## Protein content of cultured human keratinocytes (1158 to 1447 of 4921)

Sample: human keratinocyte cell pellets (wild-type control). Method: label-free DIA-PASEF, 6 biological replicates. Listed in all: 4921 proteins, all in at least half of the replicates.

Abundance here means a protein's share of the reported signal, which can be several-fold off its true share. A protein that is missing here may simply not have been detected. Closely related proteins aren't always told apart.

MGAT1 (Alpha-1,3-mannosyl-glycoprotein 2-beta-N-acetylglucosaminyltransferase) [P26572]: 0.012%; BCAT1 (Branched-chain-amino-acid aminotransferase, cytosolic) [P54687]: 0.012%; PSMD8 (26S proteasome non-ATPase regulatory subunit 8) [P48556]: 0.012%; MYH10 (Myosin-10) [P35580]: 0.012%; STMN1 (Stathmin) [P16949]: 0.012%; MAN2B1 (Lysosomal alpha-mannosidase) [O00754]: 0.012%; EBNA1BP2 (Probable rRNA-processing protein EBP2) [Q99848]: 0.012%; U2AF2 (Splicing factor U2AF 65 kDa subunit) [P26368]: 0.012%; PAFAH1B2 (Platelet-activating factor acetylhydrolase IB subunit alpha2) [P68402]: 0.012%; F11R (Junctional adhesion molecule A) [Q9Y624]: 0.012%; MARCKS (Myristoylated alanine-rich C-kinase substrate) [P29966]: 0.012%; EEA1 (Early endosome antigen 1) [Q15075]: 0.012%; EPHA2 (Ephrin type-A receptor 2) [P29317]: 0.012%; PDLIM4 (PDZ and LIM domain protein 4) [P50479]: 0.012%.
LRRC47 (Leucine-rich repeat-containing protein 47) [Q8N1G4]: 0.012%; DYNC1I2 (Cytoplasmic dynein 1 intermediate chain 2) [Q13409]: 0.012%; AP2A1 (AP-2 complex subunit alpha-1) [O95782]: 0.012%; FAH (Fumarylacetoacetase) [P16930]: 0.012%; GPD2 (Glycerol-3-phosphate dehydrogenase, mitochondrial) [P43304]: 0.012%; MTHFD1L (Monofunctional C1-tetrahydrofolate synthase, mitochondrial) [Q6UB35]: 0.012%; IDH3A (Isocitrate dehydrogenase [NAD] subunit alpha, mitochondrial) [P50213]: 0.012%; EML2 (Echinoderm microtubule-associated protein-like 2) [O95834]: 0.012%; ANXA11 (Annexin A11) [P50995]: 0.012%; COPE (Coatomer subunit epsilon) [O14579]: 0.012%; HEXB (Beta-hexosaminidase subunit beta) [P07686]: 0.012%; ATP6V1E1 (V-type proton ATPase subunit E 1) [P36543]: 0.012%; PDCD11 (Protein RRP5 homolog) [Q14690]: 0.012%; BTF3L4 (Transcription factor BTF3 homolog 4) [Q96K17]: 0.012%.
HNRNPUL1 (Heterogeneous nuclear ribonucleoprotein U-like protein 1) [Q9BUJ2]: 0.012%; P4HA1 (Prolyl 4-hydroxylase subunit alpha-1) [P13674]: 0.012%; HNRNPF (Heterogeneous nuclear ribonucleoprotein F) [P52597]: 0.012%; U2SURP (U2 snRNP-associated SURP motif-containing protein) [O15042]: 0.012%; ATP2B4 (Plasma membrane calcium-transporting ATPase 4) [P23634]: 0.012%; DDB1 (DNA damage-binding protein 1) [Q16531]: 0.012%; TMED5 (Transmembrane emp24 domain-containing protein 5) [Q9Y3A6]: 0.011%; ARHGDIB (Rho GDP-dissociation inhibitor 2) [P52566]: 0.011%; TPR (Nucleoprotein TPR) [P12270]: 0.011%; NANS (N-acetylneuraminate-9-phosphate synthase) [Q9NR45]: 0.011%; ESRP1 (Epithelial splicing regulatory protein 1) [Q6NXG1]: 0.011%; DNAJC8 (DnaJ homolog subfamily C member 8) [O75937]: 0.011%; GMFB (Glia maturation factor beta) [P60983]: 0.011%; SEC61A1 (Protein transport protein Sec61 subunit alpha isoform 1) [P61619]: 0.011%.
SRP68 (Signal recognition particle subunit SRP68) [Q9UHB9]: 0.011%; PACSIN2 (Protein kinase C and casein kinase substrate in neurons protein 2) [Q9UNF0]: 0.011%; TOR1AIP2 (Torsin-1A-interacting protein 2) [Q8NFQ8]: 0.011%; STK10 (Serine/threonine-protein kinase 10) [O94804]: 0.011%; PLCB3 (1-phosphatidylinositol 4,5-bisphosphate phosphodiesterase beta-3) [Q01970]: 0.011%; ABCF1 (ATP-binding cassette sub-family F member 1) [Q8NE71]: 0.011%; FHL1 (Four and a half LIM domains protein 1) [Q13642]: 0.011%; KPNA6 (Importin subunit alpha-7) [O60684]: 0.011%; GRB2 (Growth factor receptor-bound protein 2) [P62993]: 0.011%; ECI1 (Enoyl-CoA delta isomerase 1, mitochondrial) [P42126]: 0.011%; SF3B2 (Splicing factor 3B subunit 2) [Q13435]: 0.011%; SMS (Spermine synthase) [P52788]: 0.011%; MTDH (Protein LYRIC) [Q86UE4]: 0.011%; RCN1 (Reticulocalbin-1) [Q15293]: 0.011%.
ACSL4 (Long-chain-fatty-acid--CoA ligase 4) [O60488]: 0.011%; RAP1GDS1 (Rap1 GTPase-GDP dissociation stimulator 1) [P52306]: 0.011%; QDPR (Dihydropteridine reductase) [P09417]: 0.011%; XPNPEP1 (Xaa-Pro aminopeptidase 1) [Q9NQW7]: 0.011%; PNPT1 (Polyribonucleotide nucleotidyltransferase 1, mitochondrial) [Q8TCS8]: 0.011%; RCN2 (Reticulocalbin-2) [Q14257]: 0.011%; TYMP (Thymidine phosphorylase) [P19971]: 0.011%; S100A13 (Protein S100-A13) [Q99584]: 0.011%; U2AF1 (Splicing factor U2AF 35 kDa subunit) [Q01081]: 0.011%; TIAL1 (Nucleolysin TIAR) [Q01085]: 0.011%; SEC13 (Protein SEC13 homolog) [P55735]: 0.011%; PXN (Paxillin) [P49023]: 0.011%; EIF4G2 (Eukaryotic translation initiation factor 4 gamma 2) [P78344]: 0.011%; POLR2C (DNA-directed RNA polymerase II subunit RPB3) [P19387]: 0.011%.
SNX3 (Sorting nexin-3) [O60493]: 0.011%; GNL3 (Guanine nucleotide-binding protein-like 3) [Q9BVP2]: 0.011%; ME2 (NAD-dependent malic enzyme, mitochondrial) [P23368]: 0.011%; DEK (Protein DEK) [P35659]: 0.011%; LRRFIP2 (Leucine-rich repeat flightless-interacting protein 2) [Q9Y608]: 0.011%; ENDOD1 (Endonuclease domain-containing 1 protein) [O94919]: 0.011%; RAB3GAP1 (Rab3 GTPase-activating protein catalytic subunit) [Q15042]: 0.011%; STAU1 (Double-stranded RNA-binding protein Staufen homolog 1) [O95793]: 0.011%; SPINT2 (Kunitz-type protease inhibitor 2) [O43291]: 0.011%; DNAJA2 (DnaJ homolog subfamily A member 2) [O60884]: 0.011%; SCARB2 (Lysosome membrane protein 2) [Q14108]: 0.011%; BUB3 (Mitotic checkpoint protein BUB3) [O43684]: 0.011%; CLPX (ATP-dependent clpX-like chaperone, mitochondrial) [O76031]: 0.011%; NDUFA10 (NADH dehydrogenase [ubiquinone] 1 alpha subcomplex subunit 10, mitochondrial) [O95299]: 0.011%.
HNRNPA0 (Heterogeneous nuclear ribonucleoprotein A0) [Q13151]: 0.011%; ADI1 (Acireductone dioxygenase) [Q9BV57]: 0.011%; CPT1A (Carnitine O-palmitoyltransferase 1, liver isoform) [P50416]: 0.011%; PSME3 (Proteasome activator complex subunit 3) [P61289]: 0.011%; IRGQ (Immunity-related GTPase family Q protein) [Q8WZA9]: 0.011%; H2BC26 (Histone H2B type 3-B) [Q8N257]: 0.011%; RAB21 (Ras-related protein Rab-21) [Q9UL25]: 0.011%; FBXO2 (F-box only protein 2) [Q9UK22]: 0.011%; ZMPSTE24 (CAAX prenyl protease 1 homolog) [O75844]: 0.011%; RBM4B/RBM4 (RNA-binding protein 4B) [Q9BQ04]: 0.011%; EIF5 (Eukaryotic translation initiation factor 5) [P55010]: 0.011%; PSMD14 (26S proteasome non-ATPase regulatory subunit 14) [O00487]: 0.011%; MTA2 (Metastasis-associated protein MTA2) [O94776]: 0.011%; MAP1LC3B2/MAP1LC3B (Microtubule-associated protein 1 light chain 3 beta 2) [A6NCE7]: 0.011%.
TMSB10 (Thymosin beta-10) [P63313]: 0.011%; CLUH (Clustered mitochondria protein homolog) [O75153]: 0.011%; RPS6KA1 (Ribosomal protein S6 kinase alpha-1) [Q15418]: 0.011%; SDHA (Succinate dehydrogenase [ubiquinone] flavoprotein subunit, mitochondrial) [P31040]: 0.011%; CDC5L (Cell division cycle 5-like protein) [Q99459]: 0.011%; HSPA2 (Heat shock-related 70 kDa protein 2) [P54652]: 0.011%; YES1 (Tyrosine-protein kinase Yes) [P07947]: 0.011%; OCIAD2 (OCIA domain-containing protein 2) [Q56VL3]: 0.011%; COPS4 (COP9 signalosome complex subunit 4) [Q9BT78]: 0.011%; SRPRA (Signal recognition particle receptor subunit alpha) [P08240]: 0.011%; NDRG3 (Protein NDRG3) [Q9UGV2]: 0.011%; IMPA1 (Inositol monophosphatase 1) [P29218]: 0.011%; GPS1 (COP9 signalosome complex subunit 1) [Q13098]: 0.01%; PHPT1 (14 kDa phosphohistidine phosphatase) [Q9NRX4]: 0.01%.
KCTD12 (BTB/POZ domain-containing protein KCTD12) [Q96CX2]: 0.01%; ERC1 (ELKS/Rab6-interacting/CAST family member 1) [Q8IUD2]: 0.01%; PREB (Guanine nucleotide-exchange factor SEC12) [Q9HCU5]: 0.01%; MCCC2 (Methylcrotonoyl-CoA carboxylase beta chain, mitochondrial) [Q9HCC0]: 0.01%; DYNC1LI1 (Cytoplasmic dynein 1 light intermediate chain 1) [Q9Y6G9]: 0.01%; NUDT21 (Cleavage and polyadenylation specificity factor subunit 5) [O43809]: 0.01%; GNAI3 (Guanine nucleotide-binding protein G(i) subunit alpha-3) [P08754]: 0.01%; TSG101 (Tumor susceptibility gene 101 protein) [Q99816]: 0.01%; MESD (LRP chaperone MESD) [Q14696]: 0.01%; SLC38A2 (Sodium-coupled neutral amino acid symporter 2) [Q96QD8]: 0.01%; MYO1E (Unconventional myosin-Ie) [Q12965]: 0.01%; TM9SF2 (Transmembrane 9 superfamily member 2) [Q99805]: 0.01%; FAF1 (FAS-associated factor 1) [Q9UNN5]: 0.01%; SUCLA2 (Succinate--CoA ligase [ADP-forming] subunit beta, mitochondrial) [Q9P2R7]: 0.01%.
SNX1 (Sorting nexin-1) [Q13596]: 0.01%; ADK (Adenosine kinase) [P55263]: 0.01%; SNX6 (Sorting nexin-6) [Q9UNH7]: 0.01%; SH3GLB1 (Endophilin-B1) [Q9Y371]: 0.01%; MBOAT7 (Membrane-bound acylglycerophosphatidylinositol O-acyltransferase MBOAT7) [Q96N66]: 0.01%; AACS (Acetoacetyl-CoA synthetase) [Q86V21]: 0.01%; UPP1 (Uridine phosphorylase 1) [Q16831]: 0.01%; PGM3 (Phosphoacetylglucosamine mutase) [O95394]: 0.01%; NDUFS7 (NADH dehydrogenase [ubiquinone] iron-sulfur protein 7, mitochondrial) [O75251]: 0.01%; TM9SF3 (Transmembrane 9 superfamily member 3) [Q9HD45]: 0.01%; GINS3 (DNA replication complex GINS protein PSF3) [Q9BRX5]: 0.01%; PHF5A (PHD finger-like domain-containing protein 5A) [Q7RTV0]: 0.01%; MRPL15 (Large ribosomal subunit protein uL15m) [Q9P015]: 0.01%; STK26 (Serine/threonine-protein kinase 26) [Q9P289]: 0.01%.
RPL36AL (Ribosomal protein eL42-like) [Q969Q0]: 0.01%; FAM98A (Protein FAM98A) [Q8NCA5]: 0.01%; LONP1 (Lon protease homolog, mitochondrial) [P36776]: 0.01%; PFAS (Phosphoribosylformylglycinamidine synthase) [O15067]: 0.01%; KIF1B (Kinesin-like protein KIF1B) [O60333]: 0.01%; NEDD8 (Ubiquitin-like protein NEDD8) [Q15843]: 0.01%; MYO1D (Unconventional myosin-Id) [O94832]: 0.01%; LNPEP (Leucyl-cystinyl aminopeptidase) [Q9UIQ6]: 0.01%; TRIM16 (Tripartite motif-containing protein 16) [O95361]: 0.01%; LUC7L2 (Putative RNA-binding protein Luc7-like 2) [Q9Y383]: 0.01%; SNX2 (Sorting nexin-2) [O60749]: 0.01%; CD2AP (CD2-associated protein) [Q9Y5K6]: 0.01%; KRT19 (Keratin, type I cytoskeletal 19) [P08727]: 0.01%; RAB13 (Ras-related protein Rab-13) [P51153]: 0.01%.
MYBBP1A (Myb-binding protein 1A) [Q9BQG0]: 0.01%; SNRPD1 (Small nuclear ribonucleoprotein Sm D1) [P62314]: 0.01%; FBLIM1 (Filamin-binding LIM protein 1) [Q8WUP2]: 0.01%; NOP56 (Nucleolar protein 56) [O00567]: 0.01%; APOO (MICOS complex subunit MIC26) [Q9BUR5]: 0.01%; SUCLG2 (Succinate--CoA ligase [GDP-forming] subunit beta, mitochondrial) [Q96I99]: 0.01%; PSAP (Prosaposin) [P07602]: 0.01%; AKT1S1 (Proline-rich AKT1 substrate 1) [Q96B36]: 0.0099%; CLTCL1 (Clathrin heavy chain 2) [P53675]: 0.0099%, seen in 5 of 6; SF3B1 (Splicing factor 3B subunit 1) [O75533]: 0.0099%; CRK (Adapter molecule crk) [P46108]: 0.0099%; SRP72 (Signal recognition particle subunit SRP72) [O76094]: 0.0099%; PMM2 (Phosphomannomutase 2) [O15305]: 0.0099%; MRRF (Ribosome-recycling factor, mitochondrial) [Q96E11]: 0.0098%.
ELOC (Elongin-C) [Q15369]: 0.0098%; CDCP1 (CUB domain-containing protein 1) [Q9H5V8]: 0.0098%; CRTAP (Cartilage-associated protein) [O75718]: 0.0098%; CELF1 (CUGBP Elav-like family member 1) [Q92879]: 0.0098%; HNRNPH3 (Heterogeneous nuclear ribonucleoprotein H3) [P31942]: 0.0098%; RAB32 (Ras-related protein Rab-32) [Q13637]: 0.0098%; ESYT2 (Extended synaptotagmin-2) [A0FGR8]: 0.0097%; PES1 (Pescadillo homolog) [O00541]: 0.0097%; VRK1 (Serine/threonine-protein kinase VRK1) [Q99986]: 0.0097%; SRSF10 (Serine/arginine-rich splicing factor 10) [O75494]: 0.0097%; PDCD6 (Programmed cell death protein 6) [O75340]: 0.0097%; GORASP2 (Golgi reassembly-stacking protein 2) [Q9H8Y8]: 0.0097%; TRIM21 (E3 ubiquitin-protein ligase TRIM21) [P19474]: 0.0097%; TOMM70 (Mitochondrial import receptor subunit TOM70) [O94826]: 0.0097%.
ATL3 (Atlastin-3) [Q6DD88]: 0.0096%; VWA5A (von Willebrand factor A domain-containing protein 5A) [O00534]: 0.0096%; KLC3 (Kinesin light chain 3) [Q6P597]: 0.0096%; CCAR2 (Cell cycle and apoptosis regulator protein 2) [Q8N163]: 0.0096%; AP3D1 (AP-3 complex subunit delta-1) [O14617]: 0.0096%; NUCB2 (Nucleobindin-2) [P80303]: 0.0096%; TOMM40 (Mitochondrial import receptor subunit TOM40 homolog) [O96008]: 0.0096%; PTGR1 (Prostaglandin reductase 1) [Q14914]: 0.0096%; XPO1 (Exportin-1) [O14980]: 0.0095%; SEC61B (Protein transport protein Sec61 subunit beta) [P60468]: 0.0095%; PRAF2 (PRA1 family protein 2) [O60831]: 0.0095%; HUWE1 (E3 ubiquitin-protein ligase HUWE1) [Q7Z6Z7]: 0.0095%; KYAT3 (Kynurenine--oxoglutarate transaminase 3) [Q6YP21]: 0.0095%; MRPL40 (Large ribosomal subunit protein mL40) [Q9NQ50]: 0.0095%.
DDX27 (Probable ATP-dependent RNA helicase DDX27) [Q96GQ7]: 0.0095%; RPF2 (Ribosome production factor 2 homolog) [Q9H7B2]: 0.0095%; RPE (Ribulose-phosphate 3-epimerase) [Q96AT9]: 0.0095%, seen in 5 of 6; SUPT16H (FACT complex subunit SPT16) [Q9Y5B9]: 0.0095%; GNG12 (Guanine nucleotide-binding protein G(I)/G(S)/G(O) subunit gamma-12) [Q9UBI6]: 0.0095%; CACYBP (Calcyclin-binding protein) [Q9HB71]: 0.0095%; BCLAF1 (Bcl-2-associated transcription factor 1) [Q9NYF8]: 0.0095%; NDUFV2 (NADH dehydrogenase [ubiquinone] flavoprotein 2, mitochondrial) [P19404]: 0.0095%; GIPC1 (PDZ domain-containing protein GIPC1) [O14908]: 0.0095%; PRKX (cAMP-dependent protein kinase catalytic subunit PRKX) [P51817]: 0.0095%; ECHDC1 (Ethylmalonyl-CoA decarboxylase) [Q9NTX5]: 0.0095%; TJP1 (Tight junction protein 1) [Q07157]: 0.0094%; ALDOC (Fructose-bisphosphate aldolase C) [P09972]: 0.0094%; BAIAP2 (BAR/IMD domain-containing adapter protein 2) [Q9UQB8]: 0.0094%.
UBE2H (Ubiquitin-conjugating enzyme E2 H) [P62256]: 0.0094%; MAP2K1 (Dual specificity mitogen-activated protein kinase kinase 1) [Q02750]: 0.0094%; SF3A1 (Splicing factor 3A subunit 1) [Q15459]: 0.0094%; F3 (Tissue factor) [P13726]: 0.0094%; EMG1 (Ribosomal RNA small subunit methyltransferase NEP1) [Q92979]: 0.0094%; DAPK3 (Death-associated protein kinase 3) [O43293]: 0.0094%; AGRN (Agrin) [O00468]: 0.0094%; MAP1B (Microtubule-associated protein 1B) [P46821]: 0.0094%; HMGB2 (High mobility group protein B2) [P26583]: 0.0094%; MST1R (Macrophage-stimulating protein receptor) [Q04912]: 0.0093%; RPS27 (Small ribosomal subunit protein eS27) [P42677]: 0.0093%; TAP1 (Antigen peptide transporter 1) [Q03518]: 0.0093%; YME1L1 (ATP-dependent zinc metalloprotease YME1L1) [Q96TA2]: 0.0093%; SNRPE (Small nuclear ribonucleoprotein E) [P62304]: 0.0093%.
PDXDC1 (Pyridoxal-dependent decarboxylase domain-containing protein 1) [Q6P996]: 0.0093%; HPRT1 (Hypoxanthine-guanine phosphoribosyltransferase) [P00492]: 0.0093%; USP10 (Ubiquitin carboxyl-terminal hydrolase 10) [Q14694]: 0.0093%; KRAS (GTPase KRas) [P01116]: 0.0093%; ACO1 (Cytoplasmic aconitate hydratase) [P21399]: 0.0093%; HRAS (GTPase HRas) [P01112]: 0.0093%; RBM25 (RNA-binding protein 25) [P49756]: 0.0093%; CHORDC1 (Cysteine and histidine-rich domain-containing protein 1) [Q9UHD1]: 0.0093%; PSMB3 (Proteasome subunit beta type-3) [P49720]: 0.0093%; PDHA1 (Pyruvate dehydrogenase E1 component subunit alpha, somatic form, mitochondrial) [P08559]: 0.0093%; ACSS2 (Acetyl-coenzyme A synthetase, cytoplasmic) [Q9NR19]: 0.0093%; NPLOC4 (Nuclear protein localization protein 4 homolog) [Q8TAT6]: 0.0092%; PEPD (Xaa-Pro dipeptidase) [P12955]: 0.0092%; USP9X (Ubiquitin carboxyl-terminal hydrolase 9X) [Q93008]: 0.0092%.
RAB3GAP2 (Rab3 GTPase-activating protein non-catalytic subunit) [Q9H2M9]: 0.0092%; CBX3 (Chromobox protein homolog 3) [Q13185]: 0.0092%; WDR18 (WD repeat-containing protein 18) [Q9BV38]: 0.0092%; DNAJA3 (DnaJ homolog subfamily A member 3, mitochondrial) [Q96EY1]: 0.0092%; MRPL12 (Large ribosomal subunit protein bL12m) [P52815]: 0.0092%; RHOC (Rho-related GTP-binding protein RhoC) [P08134]: 0.0092%; NSF (Vesicle-fusing ATPase) [P46459]: 0.0092%; DAZAP1 (DAZ-associated protein 1) [Q96EP5]: 0.0092%; COPS3 (COP9 signalosome complex subunit 3) [Q9UNS2]: 0.0091%; SORD (Sorbitol dehydrogenase) [Q00796]: 0.0091%; NPC1 (NPC intracellular cholesterol transporter 1) [O15118]: 0.0091%; OXCT1 (Succinyl-CoA:3-ketoacid coenzyme A transferase 1, mitochondrial) [P55809]: 0.0091%; MTCH2 (Mitochondrial carrier homolog 2) [Q9Y6C9]: 0.0091%; PRMT1 (Protein arginine N-methyltransferase 1) [Q99873]: 0.0091%.
ARHGEF1 (Rho guanine nucleotide exchange factor 1) [Q92888]: 0.0091%; CARM1 (Histone-arginine methyltransferase CARM1) [Q86X55]: 0.009%; PLA2G4B/JMJD7 (Cytosolic phospholipase A2 beta) [P0C869]: 0.009%, seen in 5 of 6; GSTM3 (Glutathione S-transferase Mu 3) [P21266]: 0.009%; SOD2 (Superoxide dismutase [Mn], mitochondrial) [P04179]: 0.009%; FAT1 (Protocadherin Fat 1) [Q14517]: 0.009%; DPP9 (Dipeptidyl peptidase 9) [Q86TI2]: 0.009%; RNPS1 (RNA-binding protein with serine-rich domain 1) [Q15287]: 0.009%; TUBG1 (Tubulin gamma-1 chain) [P23258]: 0.009%; ITGA5 (Integrin alpha-5) [P08648]: 0.009%; PSMB4 (Proteasome subunit beta type-4) [P28070]: 0.009%; PNPO (Pyridoxine-5'-phosphate oxidase) [Q9NVS9]: 0.0089%; TSN (Translin) [Q15631]: 0.0089%; PDE12 (2',5'-phosphodiesterase 12) [Q6L8Q7]: 0.0089%.
RPL37A (Large ribosomal subunit protein eL43) [P61513]: 0.0089%; ECI2 (Enoyl-CoA delta isomerase 2) [O75521]: 0.0089%; BZW2 (eIF5-mimic protein 1) [Q9Y6E2]: 0.0089%; GTPBP4 (GTP-binding protein 4) [Q9BZE4]: 0.0089%; PYCARD (Apoptosis-associated speck-like protein containing a CARD) [Q9ULZ3]: 0.0089%; COL12A1 (Collagen alpha-1(XII) chain) [Q99715]: 0.0089%; UPF1 (Regulator of nonsense transcripts 1) [Q92900]: 0.0089%; PRXL2A (Peroxiredoxin-like 2A) [Q9BRX8]: 0.0089%; MRPL13 (Large ribosomal subunit protein uL13m) [Q9BYD1]: 0.0089%; RIC8A (Chaperone Ric-8A) [Q9NPQ8]: 0.0089%; GCSH (Glycine cleavage system H protein, mitochondrial) [P23434]: 0.0089%; NUP98 (Nuclear pore complex protein Nup98-Nup96) [P52948]: 0.0088%; CLIP1 (CAP-Gly domain-containing linker protein 1) [P30622]: 0.0088%; SF3A3 (Splicing factor 3A subunit 3) [Q12874]: 0.0088%.
PTK7 (Inactive tyrosine-protein kinase 7) [Q13308]: 0.0088%; CIAPIN1 (Anamorsin) [Q6FI81]: 0.0088%; CCS (Copper chaperone for superoxide dismutase) [O14618]: 0.0088%; TSFM (Elongation factor Ts, mitochondrial) [P43897]: 0.0088%; MFGE8 (Lactadherin) [Q08431]: 0.0088%; IL1RN (Interleukin-1 receptor antagonist protein) [P18510]: 0.0088%; PDAP1 (28 kDa heat- and acid-stable phosphoprotein) [Q13442]: 0.0088%; SRSF5 (Serine/arginine-rich splicing factor 5) [Q13243]: 0.0088%; STXBP2 (Syntaxin-binding protein 2) [Q15833]: 0.0088%; MRPS23 (Small ribosomal subunit protein mS23) [Q9Y3D9]: 0.0088%.